## Rattus norvegicus RB binding protein 4, chromatin remodeling factor like 1 (Rbbp4)

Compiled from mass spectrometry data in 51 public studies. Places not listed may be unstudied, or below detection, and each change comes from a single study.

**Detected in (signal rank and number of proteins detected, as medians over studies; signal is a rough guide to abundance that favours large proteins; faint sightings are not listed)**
• ovary	rank 220 of 2400 (1 study)
• oligodendrocyte precursor cells	rank 260 of 3400 (1 study)
• heart primordium	rank 410 of 7200 (1 study)
• thymus	rank 330 of 3800 (1 study)
• R28 cells	rank 490 of 4200 (1 study)
• primitive heart tube	rank 640 of 7100 (1 study)
• testis	rank 600 of 4400 (2 studies, 540 to 670)
• RCS cells	rank 530 of 3400 (1 study)
• astrocytes	rank 610 of 3700 (1 study)
• INS-1 cells	rank 790 of 5000 (1 study)
• C6 cells	rank 340 of 770 (1 study)
• NR8383 cells	rank 1200 of 6000 (1 study)
• lung	rank 1200 of 5100 (1 study)
• PC12 cells	rank 970 of 3600 (1 study)
• kidney	rank 1300 of 5100 (3 studies, 680 to 1700)
• cultured neuronal cells	rank 1400 of 6300 (1 study)
• cortical neurons	rank 1100 of 3300 (2 studies, 1000 to 1100)
• cardiomyocytes	rank 1200 of 4000 (3 studies, 970 to 2500)
• heart	rank 1400 of 4400 (5 studies, 1100 to 2600)
• INS-1E cells	rank 1600 of 6300 (2 studies, 1600 to 1700)
• hippocampus	rank 1500 of 4400 (7 studies, 1100 to 2000)
• brain	rank 1400 of 3600 (4 studies, 1000 to 2800)
• cochlea	rank 1100 of 2000 (1 study)
• liver	rank 1600 of 3500 (4 studies, 1200 to 2200)
• cardiac fibroblasts	rank 1400 of 2800 (1 study)
• neurointermediate lobe of pituitary	rank 2300 of 7400 (2 studies, 2100 to 2500)
• colon	rank 1200 of 1800 (1 study)
• skeletal muscle	rank 1600 of 3400 (1 study)
• neocortex	rank 1700 of 3300 (1 study)
• left atrium	rank 2300 of 5600 (1 study)
• right ventricle	rank 2400 of 5300 (1 study)
• left ventricle	rank 2400 of 5400 (1 study)
• right atrium	rank 2500 of 5700 (1 study)
• medial prefrontal cortex	rank 2300 of 4500 (1 study)
• nucleus accumbens	rank 2500 of 4600 (1 study)
• medial amygdala	rank 2500 of 4500 (1 study)
• spermatids	rank 2500 of 4200 (1 study)
• spermatocytes	rank 2700 of 4300 (1 study)
• spinal cord	rank 4400 of 7100 (1 study)

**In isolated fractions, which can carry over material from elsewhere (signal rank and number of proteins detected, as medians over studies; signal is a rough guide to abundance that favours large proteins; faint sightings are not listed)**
• forebrain, nucleus	rank 39 of 850 (1 study)
• INS-1E cells, nucleus	rank 360 of 9300 (1 study)
• INS-1E cells, membranes	rank 1000 of 9300 (1 study)
• INS-1E cells, cytoplasm	rank 1800 of 6800 (1 study)

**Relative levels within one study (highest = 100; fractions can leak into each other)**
• testis 100, lung 49, kidney 32, skeletal muscle 30
• testis 100, brain 42, kidney 40, liver 33
• fractions of INS-1E cells: nucleus 100, membranes 16, whole 11, cytoplasm 7

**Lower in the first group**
• thapsigargin 200 nM (16 h) vs untreated — rat INS-1E insulinoma cells — 1.3-fold (n=2)
• thapsigargin 200 nM (24 h) vs untreated — rat INS-1E insulinoma cells — 1.7-fold (n=2)
• 7-day myotubes vs undifferentiated myoblasts — membrane-enriched fraction of rat L6 myoblast cell line differentiated into myotubes — 1.3-fold (n=3)
• 6 days of differentiation vs undifferentiated — primary oligodendrocyte precursor cells from neonatal rat cortex, differentiated in culture — 1.8-fold (n=2)

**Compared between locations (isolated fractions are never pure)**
• C6 glioma cells vs astrocytes — Rattus norvegicus — 1.6-fold higher (n=11)
• defect callus with scaffold vs contralateral bone, non-diabetic rats, 21 days — femoral bone tissue of rats — 1.5-fold lower (n=4)
• defect callus with scaffold vs contralateral bone, diabetic rats, 21 days — femoral bone tissue of rats — 1.6-fold lower (n=4)
• nucleus vs total lysate — Rattus norvegicus INS-1E cells — 8.8-fold higher (n=3)
• testis vs kidney — Rattus norvegicus — 3.2-fold higher (n=4)
• testis vs liver — Rattus norvegicus — 2.9-fold higher (n=3)